# ATP synthase subunit gamma, mitochondrial (ATP3), Saccharomyces cerevisiae

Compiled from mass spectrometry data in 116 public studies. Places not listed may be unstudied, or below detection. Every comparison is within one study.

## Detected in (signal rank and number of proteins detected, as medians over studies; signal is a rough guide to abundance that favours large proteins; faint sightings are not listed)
- colonies	rank 130 of 2500 (1 study)
- meiotic cells	rank 180 of 2600 (1 study)
- cultured cells	rank 440 of 2900 (90 studies, middle half 280 to 620)
- yeast bread (Triticum aestivum with Saccharomyces cerevisiae)	rank 580 of 1400 (1 study)

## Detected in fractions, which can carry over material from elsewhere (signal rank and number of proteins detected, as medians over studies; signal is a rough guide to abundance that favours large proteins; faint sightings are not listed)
- cultured cells, mitochondria	rank 38 of 2600 (7 studies, 20 to 110)
- cultured cells, 3,000 g pellet	rank 180 of 3900 (1 study)
- cultured cells, 1,000 g pellet	rank 220 of 3900 (1 study)
- cultured cells, insoluble fraction	rank 260 of 3000 (2 studies, 210 to 310)
- cultured cells, vacuoles	rank 230 of 1600 (4 studies, 190 to 450)
- cultured cells, nucleus	rank 460 of 3400 (2 studies, 150 to 770)
- cultured cells, crude membranes	rank 500 of 3500 (1 study)
- cultured cells, 6,000 g pellet	rank 540 of 4000 (1 study)
- cultured cells, vacuolar membrane	rank 580 of 2600 (1 study)
- cultured cells, ribosomes	rank 500 of 1900 (1 study)
- cultured cells, soluble fraction	rank 780 of 2700 (1 study)
- cultured cells, chromatin	rank 1300 of 4600 (1 study)

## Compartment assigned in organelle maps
- mitochondrion	yeast cells

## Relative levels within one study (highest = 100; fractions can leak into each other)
- fractions of cultured cells: ER membranes, Rtn1 immunoisolation 100, whole 87, crude membranes 85, carbonate-washed membranes 33
- fractions of cultured cells: 3,000 g pellet 100, 1,000 g pellet 68, 6,000 g pellet 19, 12,000 g pellet 1

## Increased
- nitrogen limitation (C/N 30) vs carbon limitation [Saccharomyces cerevisiae chemostat cultures at dilution rate 0.2 per hour]: 1.8x (n=2)
- nitrogen limitation (C/N 50) vs carbon limitation [Saccharomyces cerevisiae chemostat cultures at dilution rate 0.2 per hour]: 2.3x (n=2)
- nitrogen limitation (C/N 115) vs carbon limitation [Saccharomyces cerevisiae chemostat cultures at dilution rate 0.2 per hour]: 2.2x (n=2)
- ethanol vs glucose as carbon source, wild type [Saccharomyces cerevisiae cells]: 6.5x (n=4)
- oleate vs glucose as carbon source [whole cells of Saccharomyces cerevisiae strain BY4741]: 1.6x (n=4)

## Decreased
- 37 °C for 30 min then recovery at 25 °C vs 25 °C [soluble fraction of Saccharomyces cerevisiae cultures]: 2.5x (n=3)
- 12 °C vs 30 °C [Saccharomyces cerevisiae bioethanol strain Ethanol Red grown in anaerobic glucose-limited chemostats]: 6.1x (n=3)
- ups1Δ vs wild type [Saccharomyces cerevisiae cells grown in synthetic complete glucose medium]: 1.7x (n=4)
- 2 h recovery vs YPE growth, wild type [Saccharomyces cerevisiae cells]: 1.9x (n=3)
- desiccated and rehydrated soluble fraction vs total lysate [clarified lysate of Saccharomyces cerevisiae BY4742 cells from log-phase culture]: 2.1x (n=3)

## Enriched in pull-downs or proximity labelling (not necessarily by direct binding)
- His-Hsp90-Bpa pull-down vs untagged strain pull-down [cobalt-affinity pull-downs from UV-irradiated Saccharomyces cerevisiae W303 cells]: 2.8x (n=3)
- Myc-tagged wild-type Stm1 pull-down vs control pull-down [anti-Myc pull-downs from Saccharomyces cerevisiae cells]: quantified only in Stm1 WT (n=3)
- intermembrane space APEX vs no APEX, wild type [streptavidin pull-downs of biotinylated proteins from isolated mitochondria of Saccharomyces cerevisiae]: 4.6x (n=4)
- Aim11-HA pull-down vs empty vector [anti-HA immunoprecipitates from isolated mitochondria of Saccharomyces cerevisiae]: 8.4x (n=2)

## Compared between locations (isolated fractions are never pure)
- Elo3-isolated ER membranes vs whole cell lysate [Saccharomyces cerevisiae cells expressing Elo3 bait grown in SCD complete medium]: 2.2x lower (n=3)
- Rtn1-isolated ER membranes vs whole cell lysate [Saccharomyces cerevisiae cells expressing Rtn1 bait grown in SCD complete medium]: 2x lower (n=3)

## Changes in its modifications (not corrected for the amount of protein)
- S7 phosphorylation (P38077): rapamycin for 1 h vs untreated, in npr1 deletion cells [Saccharomyces cerevisiae cells grown in synthetic dextrose complete medium]: 2.1x lower (n=3)
- S7 phosphorylation (P38077): nitrogen starvation vs exponential growth, wild type [Saccharomyces cerevisiae wild-type cells grown in synthetic dextrose complete medium]: 6.3x lower (n=6)